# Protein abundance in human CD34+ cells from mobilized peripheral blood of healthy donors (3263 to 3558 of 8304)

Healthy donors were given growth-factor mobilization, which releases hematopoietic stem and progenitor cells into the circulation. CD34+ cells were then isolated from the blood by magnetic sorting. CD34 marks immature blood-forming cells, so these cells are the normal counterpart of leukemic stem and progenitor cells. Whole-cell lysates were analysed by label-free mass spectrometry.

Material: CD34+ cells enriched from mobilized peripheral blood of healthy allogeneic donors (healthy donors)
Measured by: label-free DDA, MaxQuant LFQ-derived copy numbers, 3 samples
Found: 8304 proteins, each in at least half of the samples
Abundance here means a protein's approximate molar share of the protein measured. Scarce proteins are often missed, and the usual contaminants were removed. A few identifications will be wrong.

3263. Vacuolar-sorting protein SNF8 (SNF8) [Q96H20] — 1.5 ppm
3264. Interferon regulatory factor 3 (IRF3) [Q14653] — 1.5 ppm
3265. Tuftelin-interacting protein 11 (TFIP11) [Q9UBB9] — 1.5 ppm
3266. Ras-related protein Rab-43 (RAB43) [Q86YS6] — 1.5 ppm
3267. DNA polymerase delta subunit 3 (POLD3) [Q15054] — 1.5 ppm
3268. BLOC-1-related complex subunit 7 (BORCS7) [Q96B45] — 1.5 ppm
3269. Charged multivesicular body protein 3 (CHMP3) [Q9Y3E7] — 1.5 ppm
3270. Aladin (AAAS) [Q9NRG9] — 1.5 ppm
3271. Pogo transposable element with ZNF domain (POGZ) [Q7Z3K3] — 1.5 ppm
3272. Protein HEXIM1 (HEXIM1) [O94992] — 1.5 ppm
3273. Guanylate cyclase soluble subunit beta-1 (GUCY1B1) [Q02153] — 1.5 ppm
3274. ATP-dependent DNA/RNA helicase DHX36 (DHX36) [Q9H2U1] — 1.5 ppm
3275. Calcium/calmodulin-dependent protein kinase type II subunit gamma (CAMK2G) [Q13555] — 1.5 ppm
3276. Vesicle transport protein SEC20 (BNIP1) [Q12981] — 1.5 ppm
3277. RNA-binding protein 27 (RBM27) [Q9P2N5] — 1.5 ppm
3278. p53 and DNA damage-regulated protein 1 (PDRG1) [Q9NUG6] — 1.5 ppm
3279. Peptide-N(4)-(N-acetyl-beta-glucosaminyl)asparagine amidase (NGLY1) [Q96IV0] — 1.5 ppm
3280. RalBP1-associated Eps domain-containing protein 1 (REPS1) [Q96D71] — 1.5 ppm
3281. cGMP-dependent protein kinase 2 (PRKG2) [Q13237] — 1.5 ppm
3282. Magnesium-dependent phosphatase 1 (MDP1) [Q86V88] — 1.5 ppm
3283. RNA-binding protein 6 (RBM6) [P78332] — 1.5 ppm
3284. Immunoglobulin heavy constant gamma 2 (IGHG2) [P01859] — 1.5 ppm
3285. Tensin-3 (TNS3) [Q68CZ2] — 1.5 ppm
3286. DNA (cytosine-5)-methyltransferase 3A (DNMT3A) [Q9Y6K1] — 1.5 ppm
3287. Lanosterol 14-alpha demethylase (CYP51A1) [Q16850] — 1.5 ppm
3288. Phosphatidylserine lipase ABHD16A (ABHD16A) [O95870] — 1.5 ppm
3289. Target of Myb1 membrane trafficking protein (TOM1) [O60784] — 1.5 ppm
3290. eEF1A lysine and N-terminal methyltransferase (METTL13) [Q8N6R0] — 1.5 ppm
3291. Mitochondrial Rho GTPase 2 (RHOT2) [Q8IXI1] — 1.5 ppm
3292. U3 small nucleolar RNA-associated protein 18 homolog (UTP18) [Q9Y5J1] — 1.5 ppm
3293. Probable U3 small nucleolar RNA-associated protein 11 (UTP11) [Q9Y3A2] — 1.5 ppm
3294. Acireductone dioxygenase (ADI1) [Q9BV57] — 1.5 ppm
3295. DNA ligase 1 (LIG1) [P18858] — 1.5 ppm
3296. Protein lin-7 homolog C (LIN7C) [Q9NUP9] — 1.5 ppm
3297. Ubiquitin carboxyl-terminal hydrolase 24 (USP24) [Q9UPU5] — 1.5 ppm
3298. Phosphatidylinositol 5-phosphate 4-kinase type-2 beta (PIP4K2B) [P78356] — 1.5 ppm
3299. Nicotinamide/nicotinic acid mononucleotide adenylyltransferase 3 (NMNAT3) [Q96T66] — 1.5 ppm
3300. Small ribosomal subunit protein mS33 (MRPS33) [Q9Y291] — 1.5 ppm
3301. G-rich sequence factor 1 (GRSF1) [Q12849] — 1.5 ppm
3302. Iron-sulfur cluster transfer protein NUBPL (NUBPL) [Q8TB37] — 1.5 ppm
3303. Diacylglycerol kinase zeta (DGKZ) [Q13574] — 1.5 ppm
3304. Polycomb protein EED (EED) [O75530] — 1.5 ppm
3305. SWI/SNF-related matrix-associated actin-dependent regulator of chromatin subfamily D member 1 (SMARCD1) [Q96GM5] — 1.5 ppm
3306. ATP-binding cassette sub-family F member 3 (ABCF3) [Q9NUQ8] — 1.5 ppm
3307. Cell division cycle protein 16 homolog (CDC16) [Q13042] — 1.5 ppm
3308. Nucleus accumbens-associated protein 1 (NACC1) [Q96RE7] — 1.5 ppm
3309. Copine-2 (CPNE2) [Q96FN4] — 1.5 ppm
3310. RNA demethylase ALKBH5 (ALKBH5) [Q6P6C2] — 1.5 ppm
3311. Importin subunit alpha-6 (KPNA5) [O15131] — 1.5 ppm
3312. Kinetochore-associated protein NSL1 homolog (NSL1) [Q96IY1] — 1.5 ppm
3313. Guanine nucleotide-binding protein subunit alpha-11 (GNA11) [P29992] — 1.5 ppm
3314. DNA repair protein XRCC4 (XRCC4) [Q13426] — 1.5 ppm
3315. Adenylate kinase isoenzyme 6 (AK6) [Q9Y3D8] — 1.5 ppm
3316. Tetratricopeptide repeat protein 33 (TTC33) [Q6PID6] — 1.5 ppm
3317. ATP-binding cassette sub-family F member 2 (ABCF2) [Q9UG63] — 1.5 ppm
3318. Prenylcysteine oxidase 1 (PCYOX1) [Q9UHG3] — 1.5 ppm
3319. Axin interactor, dorsalization-associated protein (AIDA) [Q96BJ3] — 1.5 ppm
3320. Rho-associated protein kinase 2 (ROCK2) [O75116] — 1.5 ppm
3321. COP9 signalosome complex subunit 7a (COPS7A) [Q9UBW8] — 1.5 ppm
3322. Putative phospholipase B-like 2 (PLBD2) [Q8NHP8] — 1.5 ppm
3323. Bifunctional methylenetetrahydrofolate dehydrogenase/cyclohydrolase, mitochondrial (MTHFD2) [P13995] — 1.5 ppm
3324. Remodeling and spacing factor 1 (RSF1) [Q96T23] — 1.5 ppm
3325. Integrator complex subunit 14 (INTS14) [Q96SY0] — 1.5 ppm
3326. Rho GTPase-activating protein 30 (ARHGAP30) [Q7Z6I6] — 1.5 ppm
3327. Syntaxin-12 (STX12) [Q86Y82] — 1.5 ppm
3328. Ras-related protein Rab-24 (RAB24) [Q969Q5] — 1.5 ppm
3329. Acyl-CoA-binding domain-containing protein 7 (ACBD7) [Q8N6N7] — 1.5 ppm
3330. Vitamin D-binding protein (GC) [P02774] — 1.5 ppm
3331. Phosphoinositide 3-kinase adapter protein 1 (PIK3AP1) [Q6ZUJ8] — 1.5 ppm
3332. 3'-5' exoribonuclease 1 (ERI1) [Q8IV48] — 1.5 ppm
3333. Survival motor neuron protein (SMN1) [Q16637] — 1.5 ppm
3334. High mobility group protein HMGI-C (HMGA2) [P52926] — 1.5 ppm
3335. Sphingomyelin phosphodiesterase 4 (SMPD4) [Q9NXE4] — 1.5 ppm
3336. Malonyl-CoA decarboxylase, mitochondrial (MLYCD) [O95822] — 1.5 ppm
3337. Protein-tyrosine kinase 2-beta (PTK2B) [Q14289] — 1.5 ppm
3338. WD repeat-containing protein 37 (WDR37) [Q9Y2I8] — 1.5 ppm
3339. Helicase MOV-10 (MOV10) [Q9HCE1] — 1.5 ppm
3340. Tubulin-specific chaperone C (TBCC) [Q15814] — 1.4 ppm
3341. Inner nuclear membrane protein Man1 (LEMD3) [Q9Y2U8] — 1.4 ppm
3342. tRNA-splicing endonuclease subunit Sen34 (TSEN34) [Q9BSV6] — 1.4 ppm
3343. Histone acetyltransferase KAT7 (KAT7) [O95251] — 1.4 ppm
3344. GPI-anchor transamidase (PIGK) [Q92643] — 1.4 ppm
3345. Polypyrimidine tract-binding protein 2 (PTBP2) [Q9UKA9] — 1.4 ppm
3346. Protein tyrosine phosphatase receptor type C-associated protein (PTPRCAP) [Q14761] — 1.4 ppm
3347. Geranylgeranyl transferase type-2 subunit alpha (RABGGTA) [Q92696] — 1.4 ppm
3348. Neuronal growth regulator 1 (NEGR1) [Q7Z3B1] — 1.4 ppm
3349. Lysocardiolipin acyltransferase 1 (LCLAT1) [Q6UWP7] — 1.4 ppm
3350. Myeloid-associated differentiation marker (MYADM) [Q96S97] — 1.4 ppm
3351. Coiled-coil domain-containing protein 86 (CCDC86) [Q9H6F5] — 1.4 ppm
3352. Non-structural maintenance of chromosomes element 4 homolog A (NSMCE4A) [Q9NXX6] — 1.4 ppm
3353. NADPH--cytochrome P450 reductase (POR) [P16435] — 1.4 ppm
3354. Protein kinase C alpha type (PRKCA) [P17252] — 1.4 ppm
3355. Phosphoserine phosphatase (PSPH) [P78330] — 1.4 ppm
3356. Melanoma inhibitory activity protein 2 (MIA2) [Q96PC5] — 1.4 ppm
3357. Huntingtin-interacting protein 1 (HIP1) [O00291] — 1.4 ppm
3358. Ataxin-3 (ATXN3) [P54252] — 1.4 ppm
3359. Protein NipSnap homolog 3B (NIPSNAP3B) [Q9BS92] — 1.4 ppm
3360. Mediator of RNA polymerase II transcription subunit 4 (MED4) [Q9NPJ6] — 1.4 ppm
3361. Neuroguidin (NGDN) [Q8NEJ9] — 1.4 ppm
3362. Thiamine pyrophosphokinase 1 (TPK1) [Q9H3S4] — 1.4 ppm
3363. Polyhomeotic-like protein 2 (PHC2) [Q8IXK0] — 1.4 ppm
3364. Abasic site processing protein HMCES (HMCES) [Q96FZ2] — 1.4 ppm
3365. Phosphoribosyltransferase domain-containing protein 1 (PRTFDC1) [Q9NRG1] — 1.4 ppm
3366. Probable E3 ubiquitin-protein ligase HERC4 (HERC4) [Q5GLZ8] — 1.4 ppm
3367. Cytochrome P450 20A1 (CYP20A1) [Q6UW02] — 1.4 ppm
3368. Centromere protein C (CENPC) [Q03188] — 1.4 ppm
3369. Mitochondrial potassium channel (CCDC51) [Q96ER9] — 1.4 ppm
3370. Gamma-glutamylaminecyclotransferase (GGACT) [Q9BVM4] — 1.4 ppm
3371. Nuclear receptor-binding protein (NRBP1) [Q9UHY1] — 1.4 ppm
3372. RNA 3'-terminal phosphate cyclase (RTCA) [O00442] — 1.4 ppm
3373. Methylmalonyl-CoA epimerase, mitochondrial (MCEE) [Q96PE7] — 1.4 ppm
3374. L-2-hydroxyglutarate dehydrogenase, mitochondrial (L2HGDH) [Q9H9P8] — 1.4 ppm
3375. Hematopoietic prostaglandin D synthase (HPGDS) [O60760] — 1.4 ppm
3376. RAB7A-interacting MON1-CCZ1 complex subunit 1 (RIMOC1) [A6NDU8] — 1.4 ppm
3377. Caspase-2 (CASP2) [P42575] — 1.4 ppm
3378. Nicastrin (NCSTN) [Q92542] — 1.4 ppm
3379. Zinc finger CCCH domain-containing protein 11B (ZC3H11B) [A0A1B0GTU1] — 1.4 ppm
3380. Dehydrogenase/reductase SDR family member 11 (DHRS11) [Q6UWP2] — 1.4 ppm
3381. Twinfilin-1 (TWF1) [Q12792] — 1.4 ppm
3382. Enoyl-CoA hydratase domain-containing protein 3, mitochondrial (ECHDC3) [Q96DC8] — 1.4 ppm
3383. VIP36-like protein (LMAN2L) [Q9H0V9] — 1.4 ppm
3384. Protein AATF (AATF) [Q9NY61] — 1.4 ppm
3385. Condensin complex subunit 2 (NCAPH) [Q15003] — 1.4 ppm
3386. Syntaxin-18 (STX18) [Q9P2W9] — 1.4 ppm
3387. CCR4-NOT transcription complex subunit 2 (CNOT2) [Q9NZN8] — 1.4 ppm
3388. Calmegin (CLGN) [O14967] — 1.4 ppm
3389. WD repeat-containing protein 44 (WDR44) [Q5JSH3] — 1.4 ppm
3390. UDP-glucose 4-epimerase (GALE) [Q14376] — 1.4 ppm
3391. Monoglyceride lipase (MGLL) [Q99685] — 1.4 ppm
3392. Syntaxin-17 (STX17) [P56962] — 1.4 ppm
3393. Ras-related protein R-Ras (RRAS) [P10301] — 1.4 ppm
3394. Pseudouridylate synthase 7 homolog (PUS7) [Q96PZ0] — 1.4 ppm
3395. Protein FAM76B (FAM76B) [Q5HYJ3] — 1.4 ppm
3396. Antiviral innate immune response receptor RIG-I (RIGI) [O95786] — 1.4 ppm
3397. Arf-GAP with Rho-GAP domain, ANK repeat and PH domain-containing protein 1 (ARAP1) [Q96P48] — 1.4 ppm
3398. Cytoplasmic dynein 1 light intermediate chain 2 (DYNC1LI2) [O43237] — 1.4 ppm
3399. Uncharacterized protein CXorf38 (CXorf38) [Q8TB03] — 1.4 ppm
3400. Peroxisomal biogenesis factor 19 (PEX19) [P40855] — 1.4 ppm
3401. Ceramide transfer protein (CERT1) [Q9Y5P4] — 1.4 ppm
3402. Tyrosyl-DNA phosphodiesterase 1 (TDP1) [Q9NUW8] — 1.4 ppm
3403. Carbonic anhydrase 5B, mitochondrial (CA5B) [Q9Y2D0] — 1.4 ppm
3404. Breast cancer metastasis-suppressor 1 (BRMS1) [Q9HCU9] — 1.4 ppm
3405. Single-stranded DNA-binding protein 2 (SSBP2) [P81877] — 1.4 ppm
3406. U3 small nucleolar RNA-associated protein 6 homolog (UTP6) [Q9NYH9] — 1.4 ppm
3407. Lysosomal acid glucosylceramidase (GBA1) [P04062] — 1.4 ppm
3408. DNA primase large subunit (PRIM2) [P49643] — 1.4 ppm
3409. Serine/threonine-protein phosphatase 4 regulatory subunit 3B (PPP4R3B) [Q5MIZ7] — 1.4 ppm
3410. Regulator of nonsense transcripts 2 (UPF2) [Q9HAU5] — 1.4 ppm
3411. GDH/6PGL endoplasmic bifunctional protein (H6PD) [O95479] — 1.4 ppm
3412. ADP-ribosylhydrolase ARH1 (ADPRH) [P54922] — 1.4 ppm
3413. Protein FMC1 homolog (FMC1) [Q96HJ9] — 1.4 ppm
3414. Testis-expressed protein 264 (TEX264) [Q9Y6I9] — 1.4 ppm
3415. Cyclin-H (CCNH) [P51946] — 1.4 ppm
3416. Tapasin-related protein (TAPBPL) [Q9BX59] — 1.4 ppm
3417. Nucleobindin-1 (NUCB1) [Q02818] — 1.4 ppm
3418. Zinc finger CCCH domain-containing protein 4 (ZC3H4) [Q9UPT8] — 1.4 ppm
3419. Protein XRP2 (RP2) [O75695] — 1.4 ppm
3420. NAD(P)H oxidoreductase RTN4IP1, mitochondrial (RTN4IP1) [Q8WWV3] — 1.4 ppm
3421. Ribosomal protein uL24-like (RPL26L1) [Q9UNX3] — 1.4 ppm
3422. COMM domain-containing protein 1 (COMMD1) [Q8N668] — 1.4 ppm
3423. DNA primase small subunit (PRIM1) [P49642] — 1.4 ppm
3424. Cytospin-B (SPECC1) [Q5M775] — 1.4 ppm
3425. Signal transducer and activator of transcription 5B (STAT5B) [P51692] — 1.4 ppm
3426. Phosphofurin acidic cluster sorting protein 1 (PACS1) [Q6VY07] — 1.4 ppm
3427. Acyl-coenzyme A diphosphatase NUDT19 (NUDT19) [A8MXV4] — 1.4 ppm
3428. Condensin complex subunit 3 (NCAPG) [Q9BPX3] — 1.4 ppm
3429. ATP-dependent RNA helicase DDX51 (DDX51) [Q8N8A6] — 1.4 ppm
3430. Guanine nucleotide-binding protein G(q) subunit alpha (GNAQ) [P50148] — 1.4 ppm
3431. RNA guanine-N7 methyltransferase activating subunit (RAMAC) [Q9BTL3] — 1.4 ppm
3432. Serine/threonine-protein phosphatase 2A 56 kDa regulatory subunit delta isoform (PPP2R5D) [Q14738] — 1.4 ppm
3433. NmrA-like family domain-containing protein 1 (NMRAL1) [Q9HBL8] — 1.4 ppm
3434. Rab3 GTPase-activating protein non-catalytic subunit (RAB3GAP2) [Q9H2M9] — 1.4 ppm
3435. Mediator of DNA damage checkpoint protein 1 (MDC1) [Q14676] — 1.4 ppm
3436. Pumilio homolog 3 (PUM3) [Q15397] — 1.4 ppm
3437. Mitochondrial import inner membrane translocase subunit Tim22 (TIMM22) [Q9Y584] — 1.4 ppm
3438. DNA mismatch repair protein Msh3 (MSH3) [P20585] — 1.4 ppm
3439. Prenylcysteine oxidase 1-like (PCYOX1L) [Q8NBM8] — 1.4 ppm
3440. Lysophosphatidylserine lipase ABHD12 (ABHD12) [Q8N2K0] — 1.4 ppm
3441. BLOC-1-related complex subunit 8 (BORCS8) [Q96FH0] — 1.4 ppm
3442. Large ribosomal subunit protein uL30m (MRPL30) [Q8TCC3] — 1.4 ppm
3443. GATOR2 complex protein MIOS (MIOS) [Q9NXC5] — 1.4 ppm
3444. Ras-related protein Rab-38 (RAB38) [P57729] — 1.4 ppm
3445. Centromere protein V (CENPV) [Q7Z7K6] — 1.4 ppm
3446. Mitochondrial import inner membrane translocase subunit Tim23 (TIMM23) [O14925] — 1.4 ppm
3447. Polynucleotide 5'-hydroxyl-kinase NOL9 (NOL9) [Q5SY16] — 1.4 ppm
3448. MOB kinase activator 2 (MOB2) [Q70IA6] — 1.4 ppm
3449. SWI/SNF-related matrix-associated actin-dependent regulator of chromatin subfamily A member 4 (SMARCA4) [P51532] — 1.4 ppm
3450. Histone-lysine N-methyltransferase EHMT2 (EHMT2) [Q96KQ7] — 1.4 ppm
3451. Alanyl-tRNA editing protein Aarsd1 (AARSD1) [Q9BTE6] — 1.4 ppm
3452. UDP-N-acetylglucosamine--dolichyl-phosphate N-acetylglucosaminephosphotransferase (DPAGT1) [Q9H3H5] — 1.4 ppm
3453. p21-activated protein kinase-interacting protein 1 (PAK1IP1) [Q9NWT1] — 1.4 ppm
3454. Guanylate-binding protein 4 (GBP4) [Q96PP9] — 1.4 ppm
3455. Pre-rRNA-processing protein TSR2 homolog (TSR2) [Q969E8] — 1.4 ppm
3456. Early endosome antigen 1 (EEA1) [Q15075] — 1.3 ppm
3457. Phosphorylated adapter RNA export protein (PHAX) [Q9H814] — 1.3 ppm
3458. Nucleolar protein 14 (NOP14) [P78316] — 1.3 ppm
3459. Cytoplasmic FMR1-interacting protein 2 (CYFIP2) [Q96F07] — 1.3 ppm
3460. Mitochondrial import inner membrane translocase subunit Tim29 (TIMM29) [Q9BSF4] — 1.3 ppm
3461. Echinoderm microtubule-associated protein-like 2 (EML2) [O95834] — 1.3 ppm
3462. Protein PRRC2C (PRRC2C) [Q9Y520] — 1.3 ppm
3463. TSC22 domain family protein 4 (TSC22D4) [Q9Y3Q8] — 1.3 ppm
3464. CTD small phosphatase-like protein 2 (CTDSPL2) [Q05D32] — 1.3 ppm
3465. Zinc finger protein 346 (ZNF346) [Q9UL40] — 1.3 ppm
3466. Gamma-aminobutyric acid receptor-associated protein-like 2 (GABARAPL2) [P60520] — 1.3 ppm
3467. Serine dehydratase-like (SDSL) [Q96GA7] — 1.3 ppm
3468. Leukocyte-associated immunoglobulin-like receptor 1 (LAIR1) [Q6GTX8] — 1.3 ppm
3469. Syntaxin-5 (STX5) [Q13190] — 1.3 ppm
3470. Polyamine-modulated factor 1 (PMF1) [Q6P1K2] — 1.3 ppm
3471. Protein LSM14 homolog B (LSM14B) [Q9BX40] — 1.3 ppm
3472. Ubiquitin carboxyl-terminal hydrolase 4 (USP4) [Q13107] — 1.3 ppm
3473. PDZ and LIM domain protein 2 (PDLIM2) [Q96JY6] — 1.3 ppm
3474. Rab5 GDP/GTP exchange factor (RABGEF1) [Q9UJ41] — 1.3 ppm
3475. Ubiquilin-2 (UBQLN2) [Q9UHD9] — 1.3 ppm
3476. BCL11 transcription factor A (BCL11A) [Q9H165] — 1.3 ppm
3477. UBX domain-containing protein 6 (UBXN6) [Q9BZV1] — 1.3 ppm
3478. E3 ubiquitin-protein ligase UHRF2 (UHRF2) [Q96PU4] — 1.3 ppm
3479. Serine/threonine-protein kinase 38 (STK38) [Q15208] — 1.3 ppm
3480. Serine/threonine-protein phosphatase 6 regulatory ankyrin repeat subunit B (ANKRD44) [Q8N8A2] — 1.3 ppm
3481. Vesicle-associated membrane protein 5 (VAMP5) [O95183] — 1.3 ppm
3482. Tropomodulin-1 (TMOD1) [P28289] — 1.3 ppm
3483. Arf-GAP with GTPase, ANK repeat and PH domain-containing protein 2 (AGAP2) [Q99490] — 1.3 ppm
3484. Suppressor of IKBKE 1 (SIKE1) [Q9BRV8] — 1.3 ppm
3485. Myeloid differentiation primary response protein MyD88 (MYD88) [Q99836] — 1.3 ppm
3486. Cartilage-associated protein (CRTAP) [O75718] — 1.3 ppm
3487. Protein pelota homolog (PELO) [Q9BRX2] — 1.3 ppm
3488. Signal transducing adapter molecule 2 (STAM2) [O75886] — 1.3 ppm
3489. RWD domain-containing protein 1 (RWDD1) [Q9H446] — 1.3 ppm
3490. E3 ubiquitin-protein ligase UBR4 (UBR4) [Q5T4S7] — 1.3 ppm
3491. Integrin alpha-IIb (ITGA2B) [P08514] — 1.3 ppm
3492. Ashwin (C2orf49) [Q9BVC5] — 1.3 ppm
3493. Vesicle transport through interaction with t-SNAREs homolog 1B (VTI1B) [Q9UEU0] — 1.3 ppm
3494. Mothers against decapentaplegic homolog 4 (SMAD4) [Q13485] — 1.3 ppm
3495. PCI domain-containing protein 2 (PCID2) [Q5JVF3] — 1.3 ppm
3496. Ubiquinol-cytochrome c reductase complex assembly factor 4 (UQCC4) [Q4G0I0] — 1.3 ppm
3497. Death-inducer obliterator 1 (DIDO1) [Q9BTC0] — 1.3 ppm
3498. Protein FAM98A (FAM98A) [Q8NCA5] — 1.3 ppm
3499. Dipeptidyl peptidase 8 (DPP8) [Q6V1X1] — 1.3 ppm
3500. rRNA-processing protein FCF1 homolog (FCF1) [Q9Y324] — 1.3 ppm
3501. E3 ubiquitin-protein ligase ARIH1 (ARIH1) [Q9Y4X5] — 1.3 ppm
3502. PDZ domain-containing protein GIPC3 (GIPC3) [Q8TF64] — 1.3 ppm
3503. Thiol S-methyltransferase TMT1B (TMT1B) [Q6UX53] — 1.3 ppm
3504. Quinone oxidoreductase PIG3 (TP53I3) [Q53FA7] — 1.3 ppm
3505. Guanine nucleotide exchange factor VAV3 (VAV3) [Q9UKW4] — 1.3 ppm
3506. DNA polymerase epsilon subunit 4 (POLE4) [Q9NR33] — 1.3 ppm
3507. Protein Hook homolog 3 (HOOK3) [Q86VS8] — 1.3 ppm
3508. Phospholipase B-like 1 (PLBD1) [Q6P4A8] — 1.3 ppm
3509. Armadillo repeat-containing protein 8 (ARMC8) [Q8IUR7] — 1.3 ppm
3510. Transmembrane protein 214 (TMEM214) [Q6NUQ4] — 1.3 ppm
3511. RanBP-type and C3HC4-type zinc finger-containing protein 1 (RBCK1) [Q9BYM8] — 1.3 ppm
3512. pre-mRNA 3' end processing protein WDR33 (WDR33) [Q9C0J8] — 1.3 ppm
3513. 5'-3' exonuclease PLD3 (PLD3) [Q8IV08] — 1.3 ppm
3514. WD repeat-containing protein 55 (WDR55) [Q9H6Y2] — 1.3 ppm
3515. Tumor necrosis factor receptor type 1-associated DEATH domain protein (TRADD) [Q15628] — 1.3 ppm
3516. Plasma alpha-L-fucosidase (FUCA2) [Q9BTY2] — 1.3 ppm
3517. Periphilin-1 (PPHLN1) [Q8NEY8] — 1.3 ppm
3518. Chromosome transmission fidelity protein 18 homolog (CHTF18) [Q8WVB6] — 1.3 ppm
3519. Gem-associated protein 4 (GEMIN4) [P57678] — 1.3 ppm
3520. Regulator of nonsense transcripts 3B (UPF3B) [Q9BZI7] — 1.3 ppm
3521. Polyribonucleotide 5'-hydroxyl-kinase Clp1 (CLP1) [Q92989] — 1.3 ppm
3522. Armadillo repeat-containing X-linked protein 3 (ARMCX3) [Q9UH62] — 1.3 ppm
3523. FAS-associated death domain protein (FADD) [Q13158] — 1.3 ppm
3524. Origin recognition complex subunit 3 (ORC3) [Q9UBD5] — 1.3 ppm
3525. E3 ubiquitin-protein ligase MARCHF5 (MARCHF5) [Q9NX47] — 1.3 ppm
3526. Gephyrin (GPHN) [Q9NQX3] — 1.3 ppm
3527. Transient receptor potential cation channel subfamily V member 2 (TRPV2) [Q9Y5S1] — 1.3 ppm
3528. Zinc finger MYM-type protein 3 (ZMYM3) [Q14202] — 1.3 ppm
3529. Tyrosine-protein phosphatase non-receptor type substrate 1 (SIRPA) [P78324] — 1.3 ppm
3530. Serine/threonine-protein phosphatase 2A 56 kDa regulatory subunit epsilon isoform (PPP2R5E) [Q16537] — 1.3 ppm
3531. Derlin-1 (DERL1) [Q9BUN8] — 1.3 ppm
3532. Transcription initiation factor TFIID subunit 6 (TAF6) [P49848] — 1.3 ppm
3533. Nuclear distribution protein nudE homolog 1 (NDE1) [Q9NXR1] — 1.3 ppm
3534. Mannosyl-oligosaccharide 1,2-alpha-mannosidase IA (MAN1A1) [P33908] — 1.3 ppm
3535. Signal transducer and activator of transcription 2 (STAT2) [P52630] — 1.3 ppm
3536. General transcription factor 3C polypeptide 1 (GTF3C1) [Q12789] — 1.3 ppm
3537. RNA N(6)-adenosine-methyltransferase METTL16 (METTL16) [Q86W50] — 1.3 ppm
3538. Pre-B-cell leukemia transcription factor 2 (PBX2) [P40425] — 1.3 ppm
3539. Tyrosine-protein phosphatase non-receptor type 2 (PTPN2) [P17706] — 1.3 ppm
3540. Lymphocyte antigen 75 (LY75) [O60449] — 1.3 ppm
3541. Mitochondrial glutamate carrier 1 (SLC25A22) [Q9H936] — 1.3 ppm
3542. Protein phosphatase 1 regulatory subunit 21 (PPP1R21) [Q6ZMI0] — 1.3 ppm
3543. Probable ATP-dependent RNA helicase DDX52 (DDX52) [Q9Y2R4] — 1.3 ppm
3544. Pre-mRNA-splicing factor ATP-dependent RNA helicase DHX16 (DHX16) [O60231] — 1.3 ppm
3545. A-kinase anchor protein 8-like (AKAP8L) [Q9ULX6] — 1.3 ppm
3546. MYND-type zinc finger-containing chromatin reader ZMYND8 (ZMYND8) [Q9ULU4] — 1.3 ppm
3547. Tyrosine-protein phosphatase non-receptor type 23 (PTPN23) [Q9H3S7] — 1.3 ppm
3548. Ribonuclease P protein subunit p14 (RPP14) [O95059] — 1.3 ppm
3549. Protein UXT (UXT) [Q9UBK9] — 1.3 ppm
3550. MORC family CW-type zinc finger protein 3 (MORC3) [Q14149] — 1.3 ppm
3551. Fragile X messenger ribonucleoprotein 1 (FMR1) [Q06787] — 1.3 ppm
3552. SHC-transforming protein 1 (SHC1) [P29353] — 1.3 ppm
3553. Dynein light chain Tctex-type 3 (DYNLT3) [P51808] — 1.3 ppm
3554. Mannose-1-phosphate guanylyltransferase regulatory subunit alpha (GMPPA) [Q96IJ6] — 1.3 ppm
3555. Type II inositol 1,4,5-trisphosphate 5-phosphatase (INPP5B) [P32019] — 1.3 ppm
3556. Deoxyguanosine kinase, mitochondrial (DGUOK) [Q16854] — 1.3 ppm
3557. Caspase activity and apoptosis inhibitor 1 (CAAP1) [Q9H8G2] — 1.3 ppm
3558. Tyrosyl-DNA phosphodiesterase 2 (TDP2) [O95551] — 1.3 ppm